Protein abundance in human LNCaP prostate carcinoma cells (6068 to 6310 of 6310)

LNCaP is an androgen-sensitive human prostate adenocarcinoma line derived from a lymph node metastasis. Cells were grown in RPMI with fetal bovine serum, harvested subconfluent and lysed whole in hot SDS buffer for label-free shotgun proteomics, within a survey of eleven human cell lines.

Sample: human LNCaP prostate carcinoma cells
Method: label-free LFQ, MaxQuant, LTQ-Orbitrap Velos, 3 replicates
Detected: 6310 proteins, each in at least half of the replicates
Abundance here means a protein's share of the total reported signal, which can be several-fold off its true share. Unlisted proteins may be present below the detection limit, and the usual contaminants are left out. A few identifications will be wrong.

RAB11FIP1, Rab11 family-interacting protein 1 [Q6WKZ4] — 2.4 ppm
GPX3, Glutathione peroxidase 3 [P22352] — 2.3 ppm
MAP3K20, Mitogen-activated protein kinase kinase kinase 20 [Q9NYL2] — 2.3 ppm
RIGI, Antiviral innate immune response receptor RIG-I [O95786] — 2.3 ppm
SHANK2, SH3 and multiple ankyrin repeat domains protein 2 [Q9UPX8] — 2.3 ppm
METTL5, rRNA N(6)-adenosine-methyltransferase METTL5 [Q9NRN9] — 2.3 ppm
BRPF3, Bromodomain and PHD finger-containing protein 3 [Q9ULD4] — 2.3 ppm
TRMT2B, tRNA (uracil-5-)-methyltransferase homolog B [Q96GJ1] — 2.3 ppm
ASPM, Abnormal spindle-like microcephaly-associated protein [Q8IZT6] — 2.3 ppm
PANK3, Pantothenate kinase 3 [Q9H999] — 2.3 ppm
ICMT, Protein-S-isoprenylcysteine O-methyltransferase [O60725] — 2.3 ppm
KLHDC3, Kelch domain-containing protein 3 [Q9BQ90] — 2.3 ppm
ARL14EP, ARL14 effector protein [Q8N8R7] — 2.3 ppm
TRIM5, Tripartite motif-containing protein 5 [Q9C035] — 2.3 ppm
TSPAN3, Tetraspanin-3 [O60637] — 2.3 ppm
MAGI3, Membrane-associated guanylate kinase, WW and PDZ domain-containing protein 3 [Q5TCQ9] — 2.3 ppm
SNAPC4, snRNA-activating protein complex subunit 4 [Q5SXM2] — 2.3 ppm
HOMER3, Homer protein homolog 3 [Q9NSC5] — 2.3 ppm
CDKN2AIPNL, CDKN2AIP N-terminal-like protein [Q96HQ2] — 2.3 ppm
DHX34, Probable ATP-dependent RNA helicase DHX34 [Q14147] — 2.3 ppm
AP1S3, AP-1 complex subunit sigma-3 [Q96PC3] — 2.3 ppm
TTF1, Transcription termination factor 1 [Q15361] — 2.2 ppm
SP1, Transcription factor Sp1 [P08047] — 2.2 ppm
ANKRD44, Serine/threonine-protein phosphatase 6 regulatory ankyrin repeat subunit B [Q8N8A2] — 2.2 ppm
CXADR, Coxsackievirus and adenovirus receptor [P78310] — 2.2 ppm
PLBD1, Phospholipase B-like 1 [Q6P4A8] — 2.2 ppm
AKAP10, A-kinase anchor protein 10, mitochondrial [O43572] — 2.2 ppm
ZNF428, Zinc finger protein 428 [Q96B54] — 2.2 ppm
C1orf198, Uncharacterized protein C1orf198 [Q9H425] — 2.2 ppm
SRSF8, Serine/arginine-rich splicing factor 8 [Q9BRL6] — 2.2 ppm
GORASP1, Golgi reassembly-stacking protein 1 [Q9BQQ3] — 2.2 ppm
SHKBP1, SH3KBP1-binding protein 1 [Q8TBC3] — 2.2 ppm
FAM111A, Serine protease FAM111A [Q96PZ2] — 2.2 ppm
CAMK4, Calcium/calmodulin-dependent protein kinase type IV [Q16566] — 2.2 ppm
ANLN, Anillin [Q9NQW6] — 2.2 ppm
PIGQ, Phosphatidylinositol N-acetylglucosaminyltransferase subunit Q [Q9BRB3] — 2.2 ppm
JAG1, Protein jagged-1 [P78504] — 2.2 ppm
NMT2, Glycylpeptide N-tetradecanoyltransferase 2 [O60551] — 2.1 ppm
DCLK2, Serine/threonine-protein kinase DCLK2 [Q8N568] — 2.1 ppm
HUS1, Checkpoint protein HUS1 [O60921] — 2.1 ppm
ADAM17, Disintegrin and metalloproteinase domain-containing protein 17 [P78536] — 2.1 ppm
CDCA2, Cell division cycle-associated protein 2 [Q69YH5] — 2.1 ppm
GMEB2, Glucocorticoid modulatory element-binding protein 2 [Q9UKD1] — 2.1 ppm
ILRUN, Protein ILRUN [Q9H6K1] — 2.1 ppm
AS3MT, Arsenite methyltransferase [Q9HBK9] — 2.1 ppm
ABCG2, Broad substrate specificity ATP-binding cassette transporter ABCG2 [Q9UNQ0] — 2.1 ppm
METTL9, Protein-L-histidine N-pros-methyltransferase [Q9H1A3] — 2.1 ppm
GANC, Neutral alpha-glucosidase C [Q8TET4] — 2.1 ppm
PEX10, Peroxisome biogenesis factor 10 [O60683] — 2.1 ppm
DGCR8, Microprocessor complex subunit DGCR8 [Q8WYQ5] — 2.1 ppm
ZNF574, Zinc finger protein 574 [Q6ZN55] — 2.1 ppm
CPNE8, Copine-8 [Q86YQ8] — 2.1 ppm
MED6, Mediator of RNA polymerase II transcription subunit 6 [O75586] — 2 ppm
GRN, Progranulin [P28799] — 2 ppm
SPDL1, Protein Spindly [Q96EA4] — 2 ppm
PPP2R2D, Serine/threonine-protein phosphatase 2A 55 kDa regulatory subunit B delta isoform [Q66LE6] — 2 ppm
MICALL2, MICAL-like protein 2 [Q8IY33] — 2 ppm
FOXK2, Forkhead box protein K2 [Q01167] — 2 ppm
KIF13A, Kinesin-like protein KIF13A [Q9H1H9] — 2 ppm
B4DL54, cDNA FLJ59570, highly similar to Protein farnesyltransferase subunit beta (EC 2.5.1.58) — 2 ppm
ACOX2, Peroxisomal acyl-coenzyme A oxidase 2 [Q99424] — 2 ppm
WRAP73, WD repeat-containing protein WRAP73 [Q9P2S5] — 2 ppm
CHKA, Choline kinase alpha [P35790] — 2 ppm
BSPRY, B box and SPRY domain-containing protein [Q5W0U4] — 2 ppm
CENPH, Centromere protein H [Q9H3R5] — 2 ppm
CD5, T-cell surface glycoprotein CD5 [P06127] — 2 ppm
IL1RAPL1, Interleukin-1 receptor accessory protein-like 1 [Q9NZN1] — 1.9 ppm
SH3BGRL2, SH3 domain-binding glutamic acid-rich-like protein 2 [Q9UJC5] — 1.9 ppm
CCDC102A, Coiled-coil domain-containing protein 102A [Q96A19] — 1.9 ppm
PUS7L, Pseudouridylate synthase PUS7L [Q9H0K6] — 1.9 ppm
GINS3, DNA replication complex GINS protein PSF3 [Q9BRX5] — 1.9 ppm
NSMCE1, Non-structural maintenance of chromosomes element 1 homolog [Q8WV22] — 1.9 ppm
NSD1, Histone-lysine N-methyltransferase, H3 lysine-36 specific [Q96L73] — 1.9 ppm
TGFB2, Transforming growth factor beta-2 proprotein [P61812] — 1.9 ppm
GPX2, Glutathione peroxidase 2 [P18283] — 1.9 ppm
AFAP1, Actin filament-associated protein 1 [Q8N556] — 1.9 ppm
KNL1, Outer kinetochore KNL1 complex subunit KNL1 [Q8NG31] — 1.9 ppm
CHRAC1, Chromatin accessibility complex protein 1 [Q9NRG0] — 1.9 ppm
KANK2, KN motif and ankyrin repeat domain-containing protein 2 [Q63ZY3] — 1.9 ppm
STK17B, Serine/threonine-protein kinase 17B [O94768] — 1.9 ppm
NEU1, Sialidase-1 [Q99519] — 1.9 ppm
GATA3, Trans-acting T-cell-specific transcription factor GATA-3 [P23771] — 1.9 ppm
SAV1, Protein salvador homolog 1 [Q9H4B6] — 1.9 ppm
LRP8, Low-density lipoprotein receptor-related protein 8 [Q14114] — 1.9 ppm
CDC34, Ubiquitin-conjugating enzyme E2 R1 [P49427] — 1.9 ppm
ZRSR2, U2 small nuclear ribonucleoprotein auxiliary factor 35 kDa subunit-related protein 2 [Q15696] — 1.9 ppm
PIAS1, E3 SUMO-protein ligase PIAS1 [O75925] — 1.9 ppm
SMYD4, Protein-lysine N-methyltransferase SMYD4 [Q8IYR2] — 1.9 ppm
TUSC3, Dolichyl-diphosphooligosaccharide--protein glycosyltransferase subunit TUSC3 [Q13454] — 1.8 ppm
LIFR, Leukemia inhibitory factor receptor [P42702] — 1.8 ppm
SSNA1, Microtubule nucleation factor SSNA1 [O43805] — 1.8 ppm
VPS37A, Vacuolar protein sorting-associated protein 37A [Q8NEZ2] — 1.8 ppm
TSPAN9, Tetraspanin-9 [O75954] — 1.8 ppm
APOL2, Apolipoprotein L2 [Q9BQE5] — 1.8 ppm
POT1, Protection of telomeres protein 1 [Q9NUX5] — 1.8 ppm
GIT2, ARF GTPase-activating protein GIT2 [Q14161] — 1.8 ppm
TRAF7, E3 ubiquitin-protein ligase TRAF7 [Q6Q0C0] — 1.8 ppm
TLK2, Serine/threonine-protein kinase tousled-like 2 [Q86UE8] — 1.8 ppm
SAP30, Histone deacetylase complex subunit SAP30 [O75446] — 1.8 ppm
FAM133B, Protein FAM133B [Q5BKY9] — 1.8 ppm
NHEJ1, Non-homologous end-joining factor 1 [Q9H9Q4] — 1.8 ppm
FADD, FAS-associated death domain protein [Q13158] — 1.8 ppm
MAPKAP1, Target of rapamycin complex 2 subunit MAPKAP1 [Q9BPZ7] — 1.7 ppm
ZMYND11, Zinc finger MYND domain-containing protein 11 [Q15326] — 1.7 ppm
MED13, Mediator of RNA polymerase II transcription subunit 13 [Q9UHV7] — 1.7 ppm
NOS1AP, Carboxyl-terminal PDZ ligand of neuronal nitric oxide synthase protein [O75052] — 1.7 ppm
CYP1A1, Cytochrome P450 1A1 [P04798] — 1.7 ppm
TCF3, Transcription factor E2-alpha [P15923] — 1.7 ppm
SNX29, Sorting nexin-29 [Q8TEQ0] — 1.7 ppm
ASF1B, Histone chaperone ASF1B [Q9NVP2] — 1.7 ppm
JAM3, Junctional adhesion molecule C [Q9BX67] — 1.7 ppm
ARHGAP27, Rho GTPase-activating protein 27 [Q6ZUM4] — 1.7 ppm
KIF16B, Kinesin-like protein KIF16B [Q96L93] — 1.7 ppm
DLG5, Disks large homolog 5 [Q8TDM6] — 1.7 ppm
BCLAF3, BCLAF1 and THRAP3 family member 3 [A2AJT9] — 1.7 ppm
PHLDA2, Pleckstrin homology-like domain family A member 2 [Q53GA4] — 1.7 ppm
GSDMD, Gasdermin-D [P57764] — 1.7 ppm
ICAM1, Intercellular adhesion molecule 1 [P05362] — 1.7 ppm
FGD3, FYVE, RhoGEF and PH domain-containing protein 3 [Q5JSP0] — 1.7 ppm
MAP4K1, Mitogen-activated protein kinase kinase kinase kinase 1 [Q92918] — 1.6 ppm
RNF181, E3 ubiquitin-protein ligase RNF181 [Q9P0P0] — 1.6 ppm
GINS1, DNA replication complex GINS protein PSF1 [Q14691] — 1.6 ppm
STARD3NL, STARD3 N-terminal-like protein [O95772] — 1.6 ppm
MMP14, Matrix metalloproteinase-14 [P50281] — 1.6 ppm
WHR1, Winged helix repair factor 1 [P49842] — 1.6 ppm
MST1R, Macrophage-stimulating protein receptor [Q04912] — 1.6 ppm
CHST12, Carbohydrate sulfotransferase 12 [Q9NRB3] — 1.6 ppm
WDR13, WD repeat-containing protein 13 [Q9H1Z4] — 1.6 ppm
ANK2, Ankyrin-2 [Q01484] — 1.6 ppm
GNB4, Guanine nucleotide-binding protein subunit beta-4 [Q9HAV0] — 1.6 ppm
RUFY2, RUN and FYVE domain-containing protein 2 [Q8WXA3] — 1.6 ppm
ACSL6, Long-chain-fatty-acid--CoA ligase 6 [Q9UKU0] — 1.6 ppm
WASHC2A/WASHC2C, WASH complex subunit 2A [Q641Q2] — 1.6 ppm
SUFU, Suppressor of fused homolog [Q9UMX1] — 1.5 ppm
ROGDI, Protein rogdi homolog [Q9GZN7] — 1.5 ppm
LPIN3, Phosphatidate phosphatase LPIN3 [Q9BQK8] — 1.5 ppm
CLN3, Battenin [Q13286] — 1.5 ppm
CEP55, Centrosomal protein of 55 kDa [Q53EZ4] — 1.5 ppm
NACC2, Nucleus accumbens-associated protein 2 [Q96BF6] — 1.5 ppm
DPYD, Dihydropyrimidine dehydrogenase [NADP(+)] [Q12882] — 1.5 ppm
KCTD1, BTB/POZ domain-containing protein KCTD1 [Q719H9] — 1.5 ppm
PTEN, Phosphatidylinositol 3,4,5-trisphosphate 3-phosphatase and dual-specificity protein phosphatase PTEN [P60484] — 1.5 ppm
TEX30, Testis-expressed protein 30 [Q5JUR7] — 1.5 ppm
PRKAG2, 5'-AMP-activated protein kinase subunit gamma-2 [Q9UGJ0] — 1.5 ppm
CD48, CD48 antigen [P09326] — 1.5 ppm
FADS3, Fatty acid desaturase 3 [Q9Y5Q0] — 1.5 ppm
ZBTB33, Transcriptional regulator Kaiso [Q86T24] — 1.5 ppm
MAN2A2, Alpha-mannosidase 2x [P49641] — 1.5 ppm
B4DXB9, cDNA FLJ58300, highly similar to Seryl-tRNA synthetase, mitochondrial (EC 6.1.1.11) — 1.5 ppm
PTPN3, Tyrosine-protein phosphatase non-receptor type 3 [P26045] — 1.5 ppm
PRSS21, Testisin [Q9Y6M0] — 1.5 ppm
TRAF6, TNF receptor-associated factor 6 [Q9Y4K3] — 1.4 ppm
NKTR, NK-tumor recognition protein [P30414] — 1.4 ppm
PKD2, Polycystin-2 [Q13563] — 1.4 ppm
LZTR1, Leucine-zipper-like transcriptional regulator 1 [Q8N653] — 1.4 ppm
POP4, Ribonuclease P protein subunit p29 [O95707] — 1.4 ppm
TSPYL2, Testis-specific Y-encoded-like protein 2 [Q9H2G4] — 1.4 ppm
CADPS2, Calcium-dependent secretion activator 2 [Q86UW7] — 1.4 ppm
BUD13, BUD13 homolog [Q9BRD0] — 1.4 ppm
TTC28, Tetratricopeptide repeat protein 28 [Q96AY4] — 1.4 ppm
FKBPL, FK506-binding protein-like [Q9UIM3] — 1.4 ppm
TCF12, Transcription factor 12 [Q99081] — 1.4 ppm
PPP2R5B, Serine/threonine-protein phosphatase 2A 56 kDa regulatory subunit beta isoform [Q15173] — 1.4 ppm
DAB2, Disabled homolog 2 [P98082] — 1.4 ppm
GORAB, RAB6-interacting golgin [Q5T7V8] — 1.4 ppm
TBC1D8B, TBC1 domain family member 8B [Q0IIM8] — 1.4 ppm
RUBCN, Run domain Beclin-1-interacting and cysteine-rich domain-containing protein [Q92622] — 1.4 ppm
HERC5, E3 ISG15--protein ligase HERC5 [Q9UII4] — 1.4 ppm
ATP8A1, Phospholipid-transporting ATPase IA [Q9Y2Q0] — 1.3 ppm
WLS, Protein wntless homolog [Q5T9L3] — 1.3 ppm
LDB1, LIM domain-binding protein 1 [Q86U70] — 1.3 ppm
GPR180, Integral membrane protein GPR180 [Q86V85] — 1.3 ppm
GMIP, GEM-interacting protein [Q9P107] — 1.3 ppm
MELTF, Melanotransferrin [P08582] — 1.3 ppm
CHD7, Chromodomain-helicase-DNA-binding protein 7 [Q9P2D1] — 1.3 ppm
SNX33, Sorting nexin-33 [Q8WV41] — 1.3 ppm
CERCAM, Inactive glycosyltransferase 25 family member 3 [Q5T4B2] — 1.3 ppm
OBI1, ORC ubiquitin ligase 1 [Q5W0B1] — 1.3 ppm
TRIM38, E3 ubiquitin-protein ligase TRIM38 [O00635] — 1.3 ppm
PLCD1, 1-phosphatidylinositol 4,5-bisphosphate phosphodiesterase delta-1 [P51178] — 1.3 ppm
ADCY6, Adenylate cyclase type 6 [O43306] — 1.2 ppm
MED25, Mediator of RNA polymerase II transcription subunit 25 [Q71SY5] — 1.2 ppm
FAM171A1, Protein FAM171A1 [Q5VUB5] — 1.2 ppm
MAX, Protein max [P61244] — 1.2 ppm
INO80C, INO80 complex subunit C [Q6PI98] — 1.2 ppm
USP38, Ubiquitin carboxyl-terminal hydrolase 38 [Q8NB14] — 1.2 ppm
KIAA0930, Uncharacterized protein KIAA0930 [Q6ICG6] — 1.2 ppm
PAN3, PAN2-PAN3 deadenylation complex subunit PAN3 [Q58A45] — 1.2 ppm
SESN1, Sestrin-1 [Q9Y6P5] — 1.1 ppm
RCCD1, RCC1 domain-containing protein 1 [A6NED2] — 1.1 ppm
BAG4, BAG family molecular chaperone regulator 4 [O95429] — 1.1 ppm
IFIH1, Interferon-induced helicase C domain-containing protein 1 [Q9BYX4] — 1.1 ppm
CAMK1D, Calcium/calmodulin-dependent protein kinase type 1D [Q8IU85] — 1.1 ppm
PIGA, Phosphatidylinositol N-acetylglucosaminyltransferase subunit A [P37287] — 1.1 ppm
hCG_2043597, cDNA FLJ44718 fis, clone BRACE3022051 [B3KNS4] — 1.1 ppm
SLC35B1, Solute carrier family 35 member B1 [P78383] — 1.1 ppm
ASB3, Ankyrin repeat and SOCS box protein 3 [Q9Y575] — 1.1 ppm
ZC2HC1A, Zinc finger C2HC domain-containing protein 1A [Q96GY0] — 1 ppm
ELAPOR1, Endosome/lysosome-associated apoptosis and autophagy regulator 1 [Q6UXG2] — 1 ppm
URGCP, Up-regulator of cell proliferation [Q8TCY9] — 0.99 ppm
KIFC1, Kinesin-like protein KIFC1 [Q9BW19] — 0.99 ppm
ADAP1, Arf-GAP with dual PH domain-containing protein 1 [O75689] — 0.97 ppm
GDPD3, Lysophospholipase D GDPD3 [Q7L5L3] — 0.97 ppm
SNAPC1, snRNA-activating protein complex subunit 1 [Q16533] — 0.95 ppm
KCTD10, BTB/POZ domain-containing adapter for CUL3-mediated RhoA degradation protein 3 [Q9H3F6] — 0.94 ppm
GPBP1, Vasculin [Q86WP2] — 0.94 ppm
BTG3, Protein BTG3 [Q14201] — 0.92 ppm
PASK, PAS domain-containing serine/threonine-protein kinase [Q96RG2] — 0.91 ppm
CD74, HLA class II histocompatibility antigen gamma chain [P04233] — 0.9 ppm
LIN37, Protein lin-37 homolog [Q96GY3] — 0.89 ppm
MAGEA1, Melanoma-associated antigen 1 [P43355] — 0.88 ppm
KLHL13, Kelch-like protein 13 [Q9P2N7] — 0.88 ppm
CHPF2, Chondroitin sulfate glucuronyltransferase [Q9P2E5] — 0.86 ppm
LENG1, Leukocyte receptor cluster member 1 [Q96BZ8] — 0.84 ppm
RTTN, Rotatin [Q86VV8] — 0.82 ppm
TYK2, Non-receptor tyrosine-protein kinase TYK2 [P29597] — 0.82 ppm
GRB7, Growth factor receptor-bound protein 7 [Q14451] — 0.73 ppm
FHIP2B, FHF complex subunit HOOK-interacting protein 2B [Q86V87] — 0.72 ppm
PAGR1, PAXIP1-associated glutamate-rich protein 1 [Q9BTK6] — 0.68 ppm
CDCA5, Sororin [Q96FF9] — 0.67 ppm
MLKL, Mixed lineage kinase domain-like protein [Q8NB16] — 0.63 ppm
SHFL, Shiftless antiviral inhibitor of ribosomal frameshifting protein [Q9NUL5] — 0.62 ppm
FOSL2, Fos-related antigen 2 [P15408] — 0.62 ppm
TMEM94, Transmembrane protein 94 [Q12767] — 0.6 ppm
C4BPA, C4b-binding protein alpha chain [P04003] — 0.59 ppm
ZFAND2B, AN1-type zinc finger protein 2B [Q8WV99] — 0.58 ppm
DDX19B, ATP-dependent RNA helicase DDX19B [Q9UMR2] — 0.58 ppm
FANCG, Fanconi anemia group G protein [O15287] — 0.57 ppm
APBB2, Amyloid beta precursor protein binding family B member 2 [Q92870] — 0.56 ppm
PRKAA2, 5'-AMP-activated protein kinase catalytic subunit alpha-2 [P54646] — 0.55 ppm
ZKSCAN4, Zinc finger protein with KRAB and SCAN domains 4 [Q969J2] — 0.54 ppm
SLC1A1, Excitatory amino acid transporter 3 [P43005] — 0.54 ppm
PSD4, PH and SEC7 domain-containing protein 4 [Q8NDX1] — 0.51 ppm
MYPN, Myopalladin [Q86TC9] — 0.5 ppm
USP42, Ubiquitin carboxyl-terminal hydrolase 42 [Q9H9J4] — 0.44 ppm
TRIM23, E3 ubiquitin-protein ligase TRIM23 [P36406] — 0.38 ppm
TMOD2, Tropomodulin-2 [Q9NZR1] — 0.37 ppm
MMACHC, Cyanocobalamin reductase / alkylcobalamin dealkylase [Q9Y4U1] — 0.32 ppm
DCAF5, DDB1- and CUL4-associated factor 5 [Q96JK2] — 0.32 ppm
TATDN2, 3'-5' RNA nuclease TATDN2 [Q93075] — 0.31 ppm
INTS12, Integrator complex subunit 12 [Q96CB8] — 0.3 ppm
EEIG2, EEIG family member 2 [Q5T8I3] — 0.27 ppm
GDA, Guanine deaminase [Q9Y2T3] — 0.18 ppm